RGG repeats nuclear RNA binding protein C (RGGC) in Arabidopsis thaliana

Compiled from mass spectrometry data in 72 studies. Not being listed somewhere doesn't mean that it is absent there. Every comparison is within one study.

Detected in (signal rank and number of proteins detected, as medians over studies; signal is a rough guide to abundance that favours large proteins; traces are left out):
cultured cells | rank 190 of 3500 (3 studies, 180 to 410)
embryo | rank 140 of 1900 (1 study)
mature pollen | rank 250 of 3700 (1 study)
whole plant | rank 280 of 4600 (5 studies, 180 to 620)
cell suspension culture | rank 320 of 4800 (1 study)
leaf epidermis (Arabidopsis thaliana with Fusarium graminearum) | rank 280 of 3600 (1 study)
seedling | rank 300 of 3800 (19 studies, middle half 230 to 640)
leaf epidermis | rank 330 of 3700 (1 study)
rosette | rank 310 of 3100 (4 studies, 120 to 540)
seed | rank 510 of 4400 (2 studies, 300 to 730)
leaf | rank 380 of 2300 (16 studies, middle half 280 to 890)
dry seed | rank 490 of 2800 (1 study)
shoot | rank 790 of 4400 (5 studies, 400 to 2600)
seedling (Arabidopsis thaliana with Actinacidiphila cocklensis) | rank 640 of 2400 (1 study)
seedling (Arabidopsis thaliana with Actinacidiphila bryophytorum) | rank 660 of 2400 (1 study)
leaf trichomes | rank 500 of 940 (1 study)
root | rank 1300 of 5700 (6 studies, 480 to 3100)

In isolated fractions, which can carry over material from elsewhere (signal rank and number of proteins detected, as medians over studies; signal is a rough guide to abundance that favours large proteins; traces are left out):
seedling, heat-stable proteome | rank 26 of 650 (1 study)
chloroplasts | rank 140 of 3700 (1 study)
germinating seed, heat-stable proteome | rank 60 of 490 (1 study)
seed, heat-stable proteome | rank 53 of 250 (1 study)
leaf, membranes | rank 340 of 2600 (1 study)
leaf, cell wall | rank 320 of 2300 (1 study)
hypocotyl, membranes | rank 260 of 910 (1 study)
seed, monosomes | rank 900 of 6300 (1 study)
seed, polysomes | rank 1200 of 5300 (1 study)
inflorescence, nuclei-enriched extract | rank 960 of 3200 (1 study)
root, plasma membrane | rank 1300 of 4800 (1 study)

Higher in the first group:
Arabidopsis thaliana suspension cell cultures | phosphate vs phosphate-starved | 1.7x (n=4)
Arabidopsis thaliana suspension cell cultures | phosphate vs phosphite | 1.7x (n=4)
seeds of Arabidopsis thaliana Col-0 | 48 h vs 26 h after imbibition | 3.4x (n=3)
seeds of Arabidopsis thaliana accession Cvi-0 | imbibed (48 h) vs after-ripened seeds, monosomal fraction | 1.6x (n=3)
seeds of Arabidopsis thaliana accession Cvi-0 vs seeds of Arabidopsis thaliana accession Col-0 | Cvi-0 vs Col-0, imbibed seeds, polysomal fraction | 3x (n=3)
seedlings of Arabidopsis thaliana Col-0 | 150 mM NaCl for 2 days vs untreated, in Col-0 | 4.4x (n=3)
shoots of Arabidopsis thaliana seedlings | 48 h phosphate resupply vs continued phosphate starvation | 1.6x (n=4)

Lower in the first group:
whole seedlings of Arabidopsis thaliana Col-0 grown 3 days in the dark | 72 h white light vs 0 h (etiolated) | 1.6x (n=3)
Arabidopsis thaliana Col-0 plants | carbon starvation vs control with carbon | 3.4x (n=4)
Arabidopsis thaliana plants | carbon starvation vs control with carbon, in atg5 knockout | 2x (n=4)
Arabidopsis thaliana plants | nitrogen starvation vs control with nitrogen, in atg7 knockout | 1.5x (n=4)
Arabidopsis thaliana plants | carbon starvation vs control with carbon, in atg8 nine-gene mutant | 1.5x (n=4)

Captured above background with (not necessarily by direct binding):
oligo(dT) RNA interactome capture pull-downs from leaves of mature Arabidopsis thaliana Col-0 plants | UV crosslinked vs non-crosslinked oligo(dT) capture | 81x (n=4)
anti-GFP pull-downs from Arabidopsis thaliana seedlings | GFP-AGO1 pull-down vs Col-0 (no GFP) control pull-down, both after 1 h at 37°C | 15x (n=4)
streptavidin pull-downs from 10-day-old Arabidopsis thaliana seedlings | PININ-TurboID vs TurboID-YFP control | 3.8x (n=3)
streptavidin pull-downs from 10-day-old Arabidopsis thaliana seedlings | SR45-TurboID vs TurboID-YFP control | 2.6x (n=3)
streptavidin pull-downs from biotin-treated Arabidopsis thaliana seedlings expressing TurboID fusions | RSB-TurboID pull-down vs YFP-TurboID control | 3.7x (n=3)

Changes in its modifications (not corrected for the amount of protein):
S355 phosphorylation (Q9LVT8): Arabidopsis thaliana suspension cell cultures | phosphate vs phosphate-starved | 3.5x higher (n=4)
S355 phosphorylation (Q9LVT8): Arabidopsis thaliana suspension cell cultures | phosphite vs phosphate-starved | 4.8x higher (n=3)